## Trypanosoma cruzi Heterogeneous nuclear ribonucleoprotein H/F, putative (Tc00.1047053504157.10)

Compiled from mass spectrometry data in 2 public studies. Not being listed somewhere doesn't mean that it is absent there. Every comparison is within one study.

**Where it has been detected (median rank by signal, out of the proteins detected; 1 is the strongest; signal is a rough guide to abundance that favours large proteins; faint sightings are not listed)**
- cultured cells [rank 230 of 1900 (1 study)]
- epimastigotes [rank 490 of 7500 (1 study)]
- cultured cells [rank 370 of 1900 (1 study)]
- trypomastigotes [rank 650 of 3400 (1 study)]
- amastigotes [rank 1200 of 4700 (1 study)]

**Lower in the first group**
- amastigote vs epimastigote stage [Trypanosoma cruzi CL Brener parasites]: 3.1-fold (n=8)